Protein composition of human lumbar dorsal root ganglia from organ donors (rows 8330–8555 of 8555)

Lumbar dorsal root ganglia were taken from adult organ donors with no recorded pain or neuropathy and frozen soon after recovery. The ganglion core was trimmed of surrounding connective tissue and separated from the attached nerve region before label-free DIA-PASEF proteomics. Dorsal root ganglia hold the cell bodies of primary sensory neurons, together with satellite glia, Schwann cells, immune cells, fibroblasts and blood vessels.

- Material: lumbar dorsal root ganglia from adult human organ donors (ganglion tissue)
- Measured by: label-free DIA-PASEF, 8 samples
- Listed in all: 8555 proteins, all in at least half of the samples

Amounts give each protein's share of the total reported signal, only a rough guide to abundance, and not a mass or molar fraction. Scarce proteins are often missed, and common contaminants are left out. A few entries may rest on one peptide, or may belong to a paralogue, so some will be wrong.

Rank,Gene name,Name,Amount (ppm),Seen in
8330,EBAG9,Receptor-binding cancer antigen expressed on SiSo cells,2.2,5/8
8331,PUSL1,tRNA pseudouridine synthase-like 1,2.2,7/8
8332,MAL2,Protein MAL2,2.2,4/8
8333,SPOCK1,Testican-1,2.2,7/8
8334,NVL,Nuclear valosin-containing protein-like,2.2,8/8
8335,PDP2,"[Pyruvate dehydrogenase [acetyl-transferring]]-phosphatase 2, mitochondrial",2.2,7/8
8336,ST8SIA3,"Alpha-N-acetylneuraminate alpha-2,8-sialyltransferase ST8SIA3",2.2,8/8
8337,CACTIN,Splicing factor Cactin,2.1,8/8
8338,LRP10,Low-density lipoprotein receptor-related protein 10,2.1,7/8
8339,DBH,Dopamine beta-hydroxylase,2.1,7/8
8340,SPAG7,Sperm-associated antigen 7,2.1,8/8
8341,KANSL2,KAT8 regulatory NSL complex subunit 2,2.1,8/8
8342,CRYGS,Gamma-crystallin S,2.1,5/8
8343,HLA-DMA,"HLA class II histocompatibility antigen, DM alpha chain",2.1,8/8
8344,COMTD1,Catechol O-methyltransferase domain-containing protein 1,2.1,8/8
8345,GNB1L,Guanine nucleotide-binding protein subunit beta-like protein 1,2.1,8/8
8346,CABP1,Calcium-binding protein 1,2.1,8/8
8347,TBX15,T-box transcription factor TBX15,2.1,5/8
8348,CUL9,Cullin-9,2.1,8/8
8349,POLD3,DNA polymerase delta subunit 3,2.1,8/8
8350,KLHL15,Kelch-like protein 15,2.1,6/8
8351,DOLK,Dolichol kinase,2,8/8
8352,VASH1,Tubulinyl-Tyr carboxypeptidase 1,2,7/8
8353,C19orf25,UPF0449 protein C19orf25,2,8/8
8354,MST1L,Putative macrophage stimulating 1-like protein,2,5/8
8355,RFXAP,Regulatory factor X-associated protein,2,8/8
8356,SCG3,Secretogranin-3,2,8/8
8357,UMAD1,UBAP1-MVB12-associated (UMA)-domain containing protein 1,2,8/8
8358,SPINT2,Kunitz-type protease inhibitor 2,2,4/8
8359,CCDC82,Coiled-coil domain-containing protein 82,2,8/8
8360,FAM13A,Protein FAM13A,2,8/8
8361,TSC22D3,TSC22 domain family protein 3,2,7/8
8362,ADSS1,Adenylosuccinate synthetase isozyme 1,2,8/8
8363,EYA3,Protein phosphatase EYA3,2,8/8
8364,CALCRL,Calcitonin gene-related peptide type 1 receptor,2,7/8
8365,PTP4A3,Protein tyrosine phosphatase type IVA 3,2,7/8
8366,ADAMTSL3,ADAMTS-like protein 3,2,5/8
8367,H2AC4,Histone H2A type 1-B/E,2,8/8
8368,DNAJC28,DnaJ homolog subfamily C member 28,1.9,6/8
8369,CLEC4A,C-type lectin domain family 4 member A,1.9,8/8
8370,NCBP2AS2,Protein NCBP2AS2,1.9,7/8
8371,CLOCK,Circadian locomoter output cycles protein kaput,1.9,4/8
8372,HDAC10,Polyamine deacetylase HDAC10,1.9,8/8
8373,B4GALT7,"Beta-1,4-galactosyltransferase 7",1.9,7/8
8374,VSTM4,V-set and transmembrane domain-containing protein 4,1.9,8/8
8375,S100P,Protein S100-P,1.9,6/8
8376,UTP23,rRNA-processing protein UTP23 homolog,1.9,8/8
8377,SLC1A1,Excitatory amino acid transporter 3,1.9,8/8
8378,CCND3,G1/S-specific cyclin-D3,1.9,5/8
8379,CHCHD4,Mitochondrial intermembrane space import and assembly protein 40,1.9,5/8
8380,ACVR2A,Activin receptor type-2A,1.9,6/8
8381,ADAMTS1,A disintegrin and metalloproteinase with thrombospondin motifs 1,1.9,6/8
8382,SELENOO,"Protein adenylyltransferase SelO, mitochondrial",1.9,8/8
8383,PEG10,Retrotransposon-derived protein PEG10,1.9,8/8
8384,PIK3C2B,Phosphatidylinositol 4-phosphate 3-kinase C2 domain-containing subunit beta,1.9,7/8
8385,VCPKMT,Protein N-lysine methyltransferase METTL21D,1.8,6/8
8386,ITGA11,Integrin alpha-11,1.8,6/8
8387,RPP14,Ribonuclease P protein subunit p14,1.8,6/8
8388,SIGLEC9,Sialic acid-binding Ig-like lectin 9,1.8,8/8
8389,CHAC2,Glutathione-specific gamma-glutamylcyclotransferase 2,1.8,6/8
8390,BICRA,BRD4-interacting chromatin-remodeling complex-associated protein,1.8,8/8
8391,PANX1,Pannexin-1,1.8,7/8
8392,PKNOX1,Homeobox protein PKNOX1,1.8,6/8
8393,PCSK9,Proprotein convertase subtilisin/kexin type 9,1.8,4/8
8394,RHPN2,Rhophilin-2,1.8,8/8
8395,CD68,Macrosialin,1.8,7/8
8396,CASC3,Protein CASC3,1.8,8/8
8397,ELF2,ETS-related transcription factor Elf-2,1.8,5/8
8398,NUDT8,Mitochondrial coenzyme A diphosphatase NUDT8,1.8,7/8
8399,MFSD9,Major facilitator superfamily domain-containing protein 9,1.8,8/8
8400,CHST15,Carbohydrate sulfotransferase 15,1.7,7/8
8401,PSKH1,Serine/threonine-protein kinase H1,1.7,4/8
8402,NECAB2,N-terminal EF-hand calcium-binding protein 2,1.7,8/8
8403,ABHD3,Phospholipase ABHD3,1.7,4/8
8404,PCDH19,Protocadherin-19,1.7,7/8
8405,SHROOM1,Protein Shroom1,1.7,7/8
8406,STRA6,Receptor for retinol uptake STRA6,1.7,7/8
8407,PDGFD,Platelet-derived growth factor D,1.7,6/8
8408,SENP2,Sentrin-specific protease 2,1.7,8/8
8409,KLF5,Krueppel-like factor 5,1.7,8/8
8410,NSMCE2,E3 SUMO-protein ligase NSE2,1.7,8/8
8411,PHF8,Histone lysine demethylase PHF8,1.7,6/8
8412,ARID4A,AT-rich interactive domain-containing protein 4A,1.7,7/8
8413,MVB12A,Multivesicular body subunit 12A,1.7,4/8
8414,B4GALT5,"Beta-1,4-galactosyltransferase 5",1.7,7/8
8415,SUPT20H,Transcription factor SPT20 homolog,1.7,7/8
8416,FAM171B,Protein FAM171B,1.7,6/8
8417,FAM210B,"Protein FAM210B, mitochondrial",1.7,8/8
8418,ASB3,Ankyrin repeat and SOCS box protein 3,1.7,8/8
8419,PRRG3,Transmembrane gamma-carboxyglutamic acid protein 3,1.7,5/8
8420,RAD17,Cell cycle checkpoint protein RAD17,1.7,8/8
8421,TMEM117,Transmembrane protein 117,1.7,6/8
8422,TMEM260,Protein O-mannosyl-transferase TMEM260,1.7,6/8
8423,SENP6,Sentrin-specific protease 6,1.6,6/8
8424,RTP4,Receptor-transporting protein 4,1.6,6/8
8425,AFMID,Kynurenine formamidase,1.6,8/8
8426,PDE3B,"cGMP-inhibited 3',5'-cyclic phosphodiesterase 3B",1.6,7/8
8427,TTC17,Tetratricopeptide repeat protein 17,1.6,7/8
8428,TBC1D14,TBC1 domain family member 14,1.6,8/8
8429,SIGLEC7,Sialic acid-binding Ig-like lectin 7,1.6,6/8
8430,KIAA1755,Uncharacterized protein KIAA1755,1.6,4/8
8431,DPH1,2-(3-amino-3-carboxypropyl)histidine synthase subunit 1,1.6,5/8
8432,PIAS3,E3 SUMO-protein ligase PIAS3,1.6,6/8
8433,PNPLA7,Patatin-like phospholipase domain-containing protein 7,1.6,5/8
8434,CHAD,Chondroadherin,1.6,4/8
8435,B3GNT9,"UDP-GlcNAc:betaGal beta-1,3-N-acetylglucosaminyltransferase 9",1.5,6/8
8436,MLKL,Mixed lineage kinase domain-like protein,1.5,7/8
8437,SLC36A4,Neutral amino acid uniporter 4,1.5,8/8
8438,FAM219A,Protein FAM219A,1.5,7/8
8439,DNAJC14,DnaJ homolog subfamily C member 14,1.5,4/8
8440,PSTPIP2,Proline-serine-threonine phosphatase-interacting protein 2,1.5,8/8
8441,ITGA2B,Integrin alpha-IIb,1.5,4/8
8442,CPO,Carboxypeptidase O,1.5,4/8
8443,FLVCR2,Choline/ethanolamine transporter FLVCR2,1.5,8/8
8444,ALG14,UDP-N-acetylglucosamine transferase subunit ALG14,1.4,8/8
8445,HSCB,Iron-sulfur cluster co-chaperone protein HscB,1.4,8/8
8446,MANBAL,Protein MANBAL,1.4,7/8
8447,MDGA1,MAM domain-containing glycosylphosphatidylinositol anchor protein 1,1.4,6/8
8448,KANSL3,KAT8 regulatory NSL complex subunit 3,1.4,8/8
8449,HDAC5,Histone deacetylase 5,1.4,7/8
8450,SLC29A3,Equilibrative nucleoside transporter 3,1.4,7/8
8451,LILRB3,Leukocyte immunoglobulin-like receptor subfamily B member 3,1.4,4/8
8452,GSTA1,Glutathione S-transferase A1,1.4,4/8
8453,TRIM13,E3 ubiquitin-protein ligase TRIM13,1.4,8/8
8454,DNAH6,Dynein axonemal heavy chain 6,1.4,4/8
8455,RHAG,Ammonium transporter Rh type A,1.4,4/8
8456,PRIM2,DNA primase large subunit,1.4,6/8
8457,FOXO3,Forkhead box protein O3,1.4,8/8
8458,BAZ1A,Bromodomain adjacent to zinc finger domain protein 1A,1.4,6/8
8459,BHMT2,S-methylmethionine--homocysteine S-methyltransferase BHMT2,1.4,4/8
8460,AREL1,Apoptosis-resistant E3 ubiquitin protein ligase 1,1.3,8/8
8461,NBEAL1,Neurobeachin-like protein 1,1.3,8/8
8462,RFXANK,DNA-binding protein RFXANK,1.3,6/8
8463,PREX2,"Phosphatidylinositol 3,4,5-trisphosphate-dependent Rac exchanger 2 protein",1.3,7/8
8464,MAF,Transcription factor Maf,1.3,4/8
8465,GRID1,"Glutamate receptor ionotropic, delta-1",1.3,8/8
8466,RSBN1L,Lysine-specific demethylase RSBN1L,1.3,7/8
8467,RPAP2,Putative RNA polymerase II subunit B1 CTD phosphatase RPAP2,1.3,4/8
8468,NEPRO,Nucleolus and neural progenitor protein,1.3,8/8
8469,MMP8,Neutrophil collagenase,1.3,4/8
8470,TNFSF13B,Tumor necrosis factor ligand superfamily member 13B,1.3,5/8
8471,APOBEC2,C->U-editing enzyme APOBEC-2,1.3,5/8
8472,ESS2,Splicing factor ESS-2 homolog,1.3,7/8
8473,APC2,Adenomatous polyposis coli protein 2,1.3,8/8
8474,ZFHX3,Zinc finger homeobox protein 3,1.3,8/8
8475,BTBD1,BTB/POZ domain-containing protein 1,1.3,5/8
8476,GMCL1,Germ cell-less protein-like 1,1.3,5/8
8477,ACP5,Tartrate-resistant acid phosphatase type 5,1.3,5/8
8478,FLYWCH2,FLYWCH family member 2,1.3,4/8
8479,POGK,Pogo transposable element with KRAB domain,1.3,8/8
8480,ARL4C,ADP-ribosylation factor-like protein 4C,1.3,4/8
8481,PIGN,GPI ethanolamine phosphate transferase 1,1.2,6/8
8482,EXT1,Exostosin-1,1.2,7/8
8483,HPGD,15-hydroxyprostaglandin dehydrogenase [NAD(+)],1.2,5/8
8484,PRR12,Proline-rich protein 12,1.2,8/8
8485,CBY1,Protein chibby homolog 1,1.2,8/8
8486,ZBTB7A,Zinc finger and BTB domain-containing protein 7A,1.2,8/8
8487,POLL,DNA polymerase lambda,1.2,7/8
8488,FOXC2,Forkhead box protein C2,1.2,5/8
8489,GIMAP2,GTPase IMAP family member 2,1.2,6/8
8490,MGAT4A,"Alpha-1,3-mannosyl-glycoprotein 4-beta-N-acetylglucosaminyltransferase A",1.2,8/8
8491,CWF19L2,CWF19-like protein 2,1.2,6/8
8492,CCDC80,Coiled-coil domain-containing protein 80,1.2,4/8
8493,PBX2,Pre-B-cell leukemia transcription factor 2,1.2,8/8
8494,GPR108,Protein GPR108,1.2,7/8
8495,SDC3,Syndecan-3,1.2,7/8
8496,JAG2,Protein jagged-2,1.1,6/8
8497,MR1,Major histocompatibility complex class I-related protein 1,1.1,8/8
8498,GZMA,Granzyme A,1.1,4/8
8499,SGF29,SAGA-associated factor 29,1.1,8/8
8500,COL22A1,Collagen alpha-1(XXII) chain,1.1,5/8
8501,SEMA4D,Semaphorin-4D,1.1,8/8
8502,UHRF1,E3 ubiquitin-protein ligase UHRF1,1.1,5/8
8503,CHN2,Beta-chimaerin,1.1,5/8
8504,CINP,Cyclin-dependent kinase 2-interacting protein,1,7/8
8505,FOXJ3,Forkhead box protein J3,1,8/8
8506,CCDC126,Coiled-coil domain-containing protein 126,1,8/8
8507,MFSD14B,Hippocampus abundant transcript-like protein 1,0.99,8/8
8508,CARD6,Caspase recruitment domain-containing protein 6,0.99,7/8
8509,PFDN5,Prefoldin subunit 5,0.99,8/8
8510,CD300A,CMRF35-like molecule 8,0.98,4/8
8511,TGFB2,Transforming growth factor beta-2 proprotein,0.98,4/8
8512,MTHFD2L,"Bifunctional methylenetetrahydrofolate dehydrogenase/cyclohydrolase 2, mitochondrial",0.96,7/8
8513,TOE1,Target of EGR1 protein 1,0.95,5/8
8514,SMIM8,Small integral membrane protein 8,0.91,8/8
8515,UBXN2A,UBX domain-containing protein 2A,0.9,6/8
8516,NEK8,Serine/threonine-protein kinase Nek8,0.88,5/8
8517,UIMC1,BRCA1-A complex subunit RAP80,0.88,7/8
8518,IL1RL1,Interleukin-1 receptor-like 1,0.87,6/8
8519,CASP2,Caspase-2,0.86,6/8
8520,RNF169,E3 ubiquitin-protein ligase RNF169,0.85,6/8
8521,C16orf89,UPF0764 protein C16orf89,0.85,4/8
8522,BOLA3,BolA-like protein 3,0.82,8/8
8523,GPSM2,G-protein-signaling modulator 2,0.81,8/8
8524,TENT4B,Terminal nucleotidyltransferase 4B,0.8,7/8
8525,JMJD4,2-oxoglutarate and iron-dependent oxygenase JMJD4,0.74,8/8
8526,SRFBP1,Serum response factor-binding protein 1,0.73,8/8
8527,AGPAT1,1-acyl-sn-glycerol-3-phosphate acyltransferase alpha,0.71,7/8
8528,AGAP2,"Arf-GAP with GTPase, ANK repeat and PH domain-containing protein 2",0.71,5/8
8529,NAGPA,N-acetylglucosamine-1-phosphodiester alpha-N-acetylglucosaminidase,0.7,4/8
8530,FBXL12,F-box/LRR-repeat protein 12,0.69,4/8
8531,TNFAIP8L3,Tumor necrosis factor alpha-induced protein 8-like protein 3,0.69,6/8
8532,SUPT7L,STAGA complex 65 subunit gamma,0.69,7/8
8533,MKRN1,E3 ubiquitin-protein ligase makorin-1,0.67,7/8
8534,TRAF3IP3,TRAF3-interacting JNK-activating modulator,0.66,7/8
8535,ALAS1,"5-aminolevulinate synthase, non-specific, mitochondrial",0.63,4/8
8536,LCN1P1,Putative lipocalin 1-like protein 1,0.63,4/8
8537,DNAAF2,Protein kintoun,0.61,8/8
8538,ARAP2,"Arf-GAP with Rho-GAP domain, ANK repeat and PH domain-containing protein 2",0.59,4/8
8539,PTN,Pleiotrophin,0.56,6/8
8540,SERGEF,Secretion-regulating guanine nucleotide exchange factor,0.55,7/8
8541,OCC1,Overexpressed in colon carcinoma 1 protein,0.55,5/8
8542,FAM110B,Protein FAM110B,0.54,8/8
8543,C8orf37,,0.52,7/8
8544,JMJD1C,Probable JmjC domain-containing histone demethylation protein 2C,0.52,5/8
8545,IL1RN,Interleukin-1 receptor antagonist protein,0.5,4/8
8546,KCND1,A-type voltage-gated potassium channel KCND1,0.49,6/8
8547,C7orf26,,0.47,4/8
8548,FRS2,Fibroblast growth factor receptor substrate 2,0.47,8/8
8549,CRACR2A,EF-hand calcium-binding domain-containing protein 4B,0.4,5/8
8550,LRRC45,Leucine-rich repeat-containing protein 45,0.4,7/8
8551,GYG2,Glycogenin-2,0.39,5/8
8552,PMP22,Peripheral myelin protein 22,0.37,5/8
8553,TASOR2,Protein TASOR 2,0.3,4/8
8554,GABPB2,GA-binding protein subunit beta-2,0.22,5/8
8555,PDZRN4,PDZ domain-containing RING finger protein 4,0.19,4/8